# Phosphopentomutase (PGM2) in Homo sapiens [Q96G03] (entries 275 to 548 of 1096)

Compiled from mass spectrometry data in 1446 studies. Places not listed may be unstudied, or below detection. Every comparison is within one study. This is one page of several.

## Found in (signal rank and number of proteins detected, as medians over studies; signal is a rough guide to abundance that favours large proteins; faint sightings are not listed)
- carotid atherosclerotic plaque	rank 640 of 3000 (2 studies, 440 to 840)
- saliva (microbial community with Homo sapiens)	rank 430 of 1400 (1 study)
- colon organoids	rank 680 of 3300 (3 studies, 560 to 1300)
- kidney tubulointerstitium	rank 960 of 6800 (1 study)
- umbilical vein endothelial cells	rank 750 of 4100 (6 studies, 680 to 1000)
- enteroids	rank 930 of 6300 (1 study)
- intestinal epithelial cell monolayers	rank 870 of 5500 (1 study)
- meibomian gland carcinoma cells	rank 720 of 3800 (1 study)
- decidua	rank 510 of 1900 (1 study)
- pancreatic duct-like organoids	rank 840 of 5200 (2 studies, 740 to 940)
- fibroblasts (Homo sapiens with human cytomegalovirus)	rank 960 of 6600 (1 study)
- thoracic aorta	rank 980 of 6800 (1 study)
- HPNE cells	rank 830 of 4900 (1 study)
- RC-K8 cells	rank 1100 of 7800 (1 study)
- SW48 cells	rank 690 of 3400 (1 study)
- H292 cells	rank 490 of 1700 (1 study)
- N/TERT keratinocytes	rank 820 of 4700 (1 study)
- A549-hACE2 cells	rank 980 of 6700 (1 study)
- U251 cells	rank 880 of 5400 (3 studies, 520 to 1100)
- alveoli	rank 450 of 1400 (1 study)
- HBEC3-KT cells	rank 820 of 4600 (1 study)
- pancreas	rank 810 of 4500 (5 studies, 380 to 970)
- bronchial epithelial cells (Homo sapiens with Severe acute respiratory syndrome-related coronavirus)	rank 890 of 5400 (1 study)
- liver spheroids	rank 730 of 3600 (2 studies, 600 to 850)
- A549-hACE2 cells (Homo sapiens with Severe acute respiratory syndrome coronavirus 2)	rank 990 of 6700 (1 study)
- HFFF-TERT fibroblasts	rank 1000 of 6900 (2 studies, 900 to 1100)
- lung adenocarcinoma cells	rank 1000 of 7100 (2 studies, 920 to 1100)
- dermal lymphatic endothelial cells	rank 830 of 4600 (1 study)
- MDA-MB-468 cells	rank 910 of 5600 (5 studies, 510 to 1300)
- bronchial epithelial cells (Homo sapiens with Severe acute respiratory syndrome coronavirus 2)	rank 900 of 5400 (1 study)
- trophoblast stem cells	rank 890 of 5200 (2 studies, 620 to 1200)
- ECRF24 cells	rank 710 of 3300 (1 study)
- gingiva	rank 470 of 1400 (1 study)
- paraganglioma	rank 720 of 3500 (1 study)
- MCF10A cells	rank 920 of 5600 (9 studies, middle half 660 to 1000)
- OCI-AML2 cells	rank 900 of 5200 (2 studies, 540 to 1300)
- SD-1 cells	rank 940 of 5700 (1 study)
- esophageal epithelium	rank 620 of 2500 (1 study)
- HFFF-TERT fibroblasts (Homo sapiens with Vaccinia virus)	rank 1000 of 6900 (2 studies, 910 to 1200)
- appendix	rank 560 of 2000 (1 study)
- H226 cells	rank 700 of 3100 (1 study)
- SK-MEL-147 cells	rank 1100 of 8000 (1 study)
- stem cell-derived cardiomyocyte aggregates	rank 790 of 4000 (1 study)
- DAOY cells	rank 970 of 5900 (2 studies, 860 to 1100)
- epiretinal membrane	rank 430 of 1200 (1 study)
- VL-17A cells	rank 1000 of 6100 (1 study)
- SNU-423 cells	rank 1000 of 6600 (1 study)
- lymph node	rank 580 of 2000 (1 study)
- kidney cortex	rank 880 of 4600 (2 studies, 840 to 910)
- cultured cancer cells	rank 1200 of 8300 (1 study)
- pelvis bone marrow	rank 950 of 5500 (1 study)
- EA.hy926 cells	rank 1100 of 7900 (2 studies, 1000 to 1300)
- small airway	rank 660 of 2600 (1 study)
- UPMM3 cells	rank 740 of 3200 (1 study)
- carotid artery	rank 600 of 2200 (1 study)
- pancreatic stellate cells	rank 850 of 4200 (1 study)
- Flp-In T-REx 293 cells	rank 1200 of 8300 (1 study)
- HepaRG cells	rank 610 of 2200 (3 studies, 340 to 770)
- gingival crevicular fluid (Homo sapiens with microbial community)	rank 650 of 2500 (1 study)
- inner limiting membrane	rank 340 of 670 (1 study)
- Ewing sarcoma cells	rank 1100 of 7300 (1 study)
- SW620 cells	rank 1100 of 6700 (4 studies, 840 to 1700)
- BJ-5ta cells	rank 1100 of 6400 (1 study)
- pancreatic tumor stroma	rank 580 of 1900 (1 study)
- T cells	rank 810 of 3700 (7 studies, 310 to 1100)
- breast tumor	rank 760 of 3200 (9 studies, middle half 660 to 970)
- differentiated neural progenitor cells	rank 1000 of 5900 (1 study)
- LS1034 cells	rank 1200 of 7900 (1 study)
- exocrine pancreas	rank 1000 of 5800 (2 studies, 940 to 1100)
- NCI-H1975 cells	rank 990 of 5500 (2 studies, 800 to 1200)
- BT-20 cells	rank 1000 of 6000 (2 studies, 1000 to 1100)
- midbrain organoids	rank 890 of 4400 (2 studies, 760 to 1000)
- transplanted colon organoids	rank 920 of 4700 (1 study)
- LX-2 cells	rank 1200 of 7300 (2 studies, 1100 to 1200)
- HFFF-TERT fibroblasts (Homo sapiens with Human betaherpesvirus 5)	rank 1100 of 7000 (2 studies, 960 to 1300)
- lung	rank 770 of 3200 (10 studies, middle half 720 to 910)
- SW1990 cells	rank 1100 of 7000 (1 study)
- Merkel cell carcinoma xenograft tumor (Homo sapiens with Mus musculus)	rank 1400 of 11000 (1 study)
- HEK293T cells (Homo sapiens with Severe acute respiratory syndrome coronavirus 2)	rank 990 of 5200 (1 study)
- activated CD4+ T cells	rank 800 of 3400 (1 study)
- fibroblasts (Homo sapiens with Murine respirovirus)	rank 1200 of 7300 (1 study)
- vagina (microbial community with Homo sapiens)	rank 310 of 520 (1 study)
- osteoblasts	rank 1200 of 7100 (1 study)
- ALL-SIL cells	rank 790 of 3300 (1 study)
- skull bone marrow	rank 910 of 4300 (1 study)
- MDA-MB-231 cells	rank 930 of 4500 (37 studies, middle half 700 to 1100)
- prostate tumor xenograft	rank 540 of 1500 (1 study)
- bronchial epithelial cells	rank 840 of 3700 (3 studies, 610 to 1200)
- ERα-CALUX cells	rank 950 of 4700 (1 study)
- lymph node perfusate	rank 530 of 1500 (1 study)
- HCT116 cells	rank 1000 of 5300 (33 studies, middle half 830 to 1300)
- lung airway cells	rank 540 of 1500 (1 study)
- HMEC-1 cells	rank 810 of 3300 (1 study)
- iPSC-derived astrocytes (Homo sapiens with JC polyomavirus)	rank 1200 of 7600 (1 study)
- infrarenal aorta	rank 680 of 2300 (1 study)
- CD4+ CAR-T cells	rank 1000 of 5100 (1 study)
- Tig120 fibroblasts	rank 830 of 3500 (1 study)
- NCI-H2030 cells	rank 1100 of 5600 (2 studies, 820 to 1300)
- DLD-1 cells	rank 920 of 4200 (8 studies, middle half 780 to 1300)
- MDA-MB-231-LM2 cells	rank 1100 of 5600 (1 study)
- exocrine pancreas parenchyma	rank 700 of 2500 (1 study)
- left atrial appendage	rank 660 of 2200 (1 study)
- CCRF-CEM cells	rank 860 of 3600 (1 study)
- MV4-11 cells	rank 1100 of 6300 (6 studies, 740 to 1600)
- thyroid	rank 630 of 1900 (3 studies, 330 to 1300)
- prostate tumor orthograft (Homo sapiens with Mus musculus)	rank 780 of 3000 (1 study)
- JSQ-3 cells	rank 820 of 3300 (1 study)
- QBI-293 cells	rank 1200 of 7000 (1 study)
- visceral adipose tissue	rank 680 of 2300 (3 studies, 400 to 860)
- hematopoietic stem cells	rank 850 of 3500 (1 study)
- synovial fibroblasts	rank 1100 of 6000 (1 study)
- fibroblastic foci	rank 650 of 2000 (2 studies, 640 to 660)
- olfactory bulb	rank 800 of 3000 (2 studies, 760 to 840)
- KG-1 cells	rank 1100 of 6000 (1 study)
- HepAD38 cells	rank 970 of 4400 (1 study)
- Calu-3 cells (Homo sapiens with Severe acute respiratory syndrome coronavirus 2)	rank 1300 of 7400 (4 studies, 780 to 1400)
- H460 cells	rank 1000 of 4800 (2 studies, 720 to 1300)
- U2OS cells	rank 1000 of 5000 (19 studies, middle half 820 to 1400)
- limbal epithelial stem cells	rank 940 of 4100 (1 study)
- SK-HEP-1 cells	rank 890 of 3600 (1 study)
- HCA2 fibroblasts	rank 650 of 2000 (1 study)
- meningioma	rank 590 of 1600 (2 studies, 490 to 690)
- oral squamous cell carcinoma	rank 1000 of 4600 (1 study)
- Ewing sarcoma xenograft tumors (Homo sapiens with Mus musculus)	rank 1100 of 5600 (1 study)
- hepatocyte spheroids	rank 840 of 3200 (3 studies, 290 to 950)
- urine	rank 600 of 1600 (2 studies, 540 to 660)
- MOLT-16 cells	rank 860 of 3400 (1 study)
- HCCLM3 cells	rank 1100 of 5800 (1 study)
- hCMEC/D3 cells	rank 1100 of 5500 (2 studies, 930 to 1300)
- EGI-1 cells	rank 1100 of 5800 (1 study)
- mesenchymal stem cells	rank 1200 of 6300 (3 studies, 980 to 1200)
- RERF-LC-KJ cells	rank 850 of 3300 (1 study)
- RT-112 cells	rank 760 of 2600 (2 studies, 320 to 1200)
- HFFF-TERT fibroblasts (Homo sapiens with human cytomegalovirus)	rank 1100 of 5800 (1 study)
- ileum	rank 890 of 3500 (1 study)
- neural progenitor cells	rank 1200 of 6500 (4 studies, 930 to 2800)
- Hep3B2.1-7 cells	rank 1200 of 6600 (1 study)
- DU145 cells	rank 1200 of 6200 (2 studies, 1100 to 1200)
- LP-1 cells	rank 1400 of 8100 (1 study)
- HEK293 cells	rank 1200 of 5900 (49 studies, middle half 800 to 1400)
- PEER cells	rank 880 of 3400 (1 study)
- HLE-B3 cells	rank 1000 of 4600 (1 study)
- BJ fibroblasts	rank 750 of 2500 (1 study)
- skull	rank 980 of 4200 (2 studies, 730 to 1200)
- VCaP cells	rank 1200 of 6300 (2 studies, 890 to 1500)
- ARPE-19 cells	rank 1200 of 6600 (2 studies)
- hepatocytes	rank 910 of 3500 (7 studies, 200 to 1500)
- coronary artery endothelial cells	rank 950 of 3900 (4 studies, 350 to 1600)
- T-REx-293 cells	rank 1300 of 7100 (2 studies, 1000 to 1600)
- LN-18 cells	rank 730 of 2300 (1 study)
- gastric tumor stroma	rank 600 of 1500 (1 study)
- epidermal keratinocytes	rank 890 of 3400 (2 studies, 500 to 1300)
- OV81.2 cells	rank 1300 of 7200 (1 study)
- leukocytes	rank 460 of 880 (1 study)
- bronchoalveolar lavage fluid	rank 690 of 2000 (3 studies, 450 to 1300)
- embryoid bodies	rank 1300 of 7200 (1 study)
- imBMEP-A cells	rank 920 of 3500 (1 study)
- cartilage	rank 390 of 620 (1 study)
- circulating osteoprogenitor cells	rank 830 of 2900 (1 study)
- bile	rank 700 of 2000 (2 studies, 690 to 710)
- Hs68 cells	rank 530 of 1200 (1 study)
- OE33 cells	rank 1000 of 4600 (2 studies, 920 to 1200)
- pancreatic islets	rank 1100 of 4700 (3 studies, 510 to 1300)
- HSB-2 cells	rank 900 of 3300 (1 study)
- mural thrombus	rank 650 of 1700 (1 study)
- AGS cells	rank 1100 of 5300 (3 studies, 270 to 1300)
- Burkitt lymphoma tumor	rank 1100 of 4900 (1 study)
- A1847 cells	rank 1000 of 4400 (1 study)
- meninges	rank 820 of 2800 (2 studies, 710 to 940)
- Huh7 cells	rank 1300 of 7200 (11 studies, middle half 1100 to 1700)
- H441 cells	rank 1400 of 7700 (2 studies, 1200 to 1500)
- COR-L24 cells	rank 1400 of 8500 (1 study)
- vertebral bone marrow	rank 440 of 760 (1 study)
- iPSC-derived myoblasts	rank 1200 of 5700 (1 study)
- HFFF2 cells (Homo sapiens with Human betaherpesvirus 5)	rank 1300 of 6800 (1 study)
- IGROV1 cells	rank 1100 of 5200 (1 study)
- tubulointerstitium	rank 570 of 1300 (1 study)
- AC16 cells	rank 1300 of 6500 (2 studies, 1100 to 1400)
- MCF-7 cells	rank 1100 of 4600 (32 studies, middle half 810 to 1200)
- KARPAS-45 cells	rank 920 of 3400 (1 study)
- OE19 cells	rank 900 of 3200 (1 study)
- neural stem cells	rank 1500 of 8400 (2 studies, 690 to 2200)
- PNT1A cells	rank 1200 of 5300 (1 study)
- medulloblastoma tumor	rank 1400 of 8300 (1 study)
- P12-ICHIKAWA cells	rank 920 of 3300 (1 study)
- PC-3 cells	rank 1200 of 5800 (10 studies, middle half 1000 to 1500)
- A431 cells	rank 1300 of 6200 (4 studies, 1100 to 3800)
- T24 cells	rank 1100 of 4400 (4 studies, 340 to 1800)
- cortical organoids	rank 1100 of 4900 (4 studies, 560 to 2500)
- HPB-ALL cells	rank 920 of 3200 (1 study)
- PeTa cells	rank 980 of 3700 (1 study)
- left ventricle myocardium	rank 840 of 2700 (1 study)
- glioblastoma	rank 980 of 3600 (7 studies, 500 to 1900)
- OCI-AML3 cells	rank 1100 of 4300 (3 studies, 560 to 1400)
- MM.1S cells	rank 1200 of 5600 (8 studies, middle half 990 to 1400)
- SK-N-SH cells (Homo sapiens with Severe acute respiratory syndrome coronavirus 2)	rank 1100 of 4600 (1 study)
- brain	rank 1100 of 4700 (5 studies, 900 to 2000)
- TT cells	rank 1500 of 8100 (1 study)
- LPS141 cells	rank 1300 of 6600 (1 study)
- HUVEC-CS cells	rank 1300 of 5900 (1 study)
- RMG-1 cells	rank 830 of 2500 (1 study)
- mature scar	rank 620 of 1400 (1 study)
- LUHMES cells	rank 1100 of 4700 (2 studies, 960 to 1300)
- pancreatic stroma	rank 740 of 2000 (1 study)
- 22Rv1 cells	rank 1200 of 5100 (9 studies, middle half 1000 to 1400)
- LM2 cells	rank 1400 of 7400 (1 study)
- kidney	rank 930 of 3200 (7 studies, 600 to 1400)
- brainstem	rank 1000 of 4000 (1 study)
- lymphoblastoid cells	rank 1000 of 3600 (2 studies, 880 to 1100)
- gastric tumor tissue	rank 640 of 1500 (1 study)
- iPSC-derived neural cells	rank 1500 of 8300 (1 study)
- neural stem cell spheroids	rank 860 of 2600 (1 study)
- SeAx cells	rank 980 of 3500 (1 study)
- right ventricle myocardium	rank 860 of 2600 (1 study)
- tear fluid and conjunctival cells	rank 550 of 1100 (1 study)
- colon goblet cells	rank 1400 of 6800 (1 study)
- right atrium	rank 1200 of 5200 (2 studies, 1100 to 1300)
- SH-SY5Y cells	rank 1400 of 7300 (14 studies, middle half 1300 to 1800)
- wound fluid	rank 460 of 750 (1 study)
- stem cell-derived cerebral organoids	rank 1300 of 5600 (1 study)
- urothelial cells	rank 1500 of 7500 (1 study)
- hepatic progenitor cells	rank 980 of 3400 (1 study)
- A2780 cells	rank 1400 of 7300 (3 studies, 400 to 1900)
- foreskin fibroblasts	rank 930 of 3000 (3 studies, 820 to 1900)
- cancer-associated fibroblasts	rank 1400 of 6700 (2 studies, 1300 to 1500)
- pluripotent stem cells	rank 1300 of 5600 (1 study)
- ACH-3P cells	rank 870 of 2600 (1 study)
- choroid plexus organoids	rank 1400 of 6300 (1 study)
- coronary artery smooth muscle cells	rank 1000 of 3600 (2 studies, 990 to 1100)
- SUP-T1 cells	rank 890 of 2700 (2 studies, 730 to 1000)
- OVCAR-8 cells	rank 1300 of 6000 (3 studies, 510 to 1700)
- urothelial cells (Homo sapiens with BK polyomavirus)	rank 1500 of 7500 (1 study)
- sonicate fluid	rank 740 of 1900 (2 studies, 460 to 1000)
- HEK293 Flp-In cells	rank 1600 of 8400 (1 study)
- glioblastoma tumor	rank 970 of 3100 (1 study)
- seminal vesicle	rank 740 of 1800 (1 study)
- HT-29 cells	rank 1500 of 7500 (5 studies, 910 to 2100)
- SUM159PT cells	rank 1300 of 5600 (5 studies, 630 to 1700)
- HEK293T cells	rank 1300 of 5400 (43 studies, middle half 1000 to 1600)
- KGN cells	rank 1100 of 4100 (3 studies, 880 to 1700)
- bone marrow reticulocytes	rank 730 of 1700 (1 study)
- iPSC-derived cardiomyocytes	rank 1400 of 6000 (7 studies, 1200 to 3400)
- telencephalic organoids	rank 1300 of 5900 (1 study)
- Huh7 cells (Homo sapiens with SARS coronavirus)	rank 1400 of 6500 (1 study)
- 1321N1 cells	rank 1800 of 11000 (1 study)
- SK-N-BE(2) cells	rank 1400 of 6600 (2 studies, 970 to 1900)
- ABC-1 cells	rank 1000 of 3300 (1 study)
- CD8+ CAR-T cells	rank 1400 of 6400 (1 study)
- pancreatic ductal adenocarcinoma xenograft (Homo sapiens with Mus musculus)	rank 950 of 2800 (1 study)
- double-positive cells	rank 1400 of 5800 (1 study)
- OCI cells	rank 960 of 2900 (1 study)
- left atrium	rank 1300 of 5300 (1 study)
- intestine	rank 880 of 2400 (2 studies, 810 to 940)
- MelJuSo cells	rank 1300 of 5000 (2 studies, 650 to 1900)
- SKOV3-IP1 cells	rank 1400 of 6300 (1 study)
- iPSC-derived astrocytes	rank 1500 of 6800 (4 studies, 390 to 3100)
- HFF-1 cells (Homo sapiens with Human betaherpesvirus 5)	rank 1300 of 5100 (1 study)
- gingival crevicular fluid	rank 540 of 880 (1 study)
- heart left ventricle	rank 1500 of 6800 (2 studies, 1200 to 1800)
- dermal microvascular endothelial cells	rank 1500 of 6700 (2 studies, 490 to 2500)
- gastric cancer cell lines	rank 1600 of 7500 (1 study)
- embryonic stem cells	rank 1600 of 7200 (5 studies, 920 to 3300)
- A-498 cells	rank 1300 of 5300 (2 studies, 1200 to 1500)
- HFE cells	rank 750 of 1700 (1 study)
- intestinal organoid monolayers (Homo sapiens with microbial community)	rank 1500 of 6300 (1 study)
- Calu-3 cells	rank 1600 of 7400 (2 studies, 1300 to 1800)
- LS174T cells	rank 1300 of 4700 (2 studies, 740 to 1800)
- skin fibroblasts	rank 1200 of 4100 (9 studies, middle half 1000 to 1600)
- surgical drain fluid	rank 760 of 1700 (1 study)
- 293T cells	rank 1400 of 5400 (2 studies, 980 to 1700)
- T47D cells	rank 1200 of 4300 (8 studies, middle half 1100 to 1300)
- follicular fluid	rank 580 of 980 (1 study)
- NCI-H838 cells	rank 1000 of 3100 (1 study)
- 786-O cells	rank 750 of 1600 (3 studies, 70 to 860)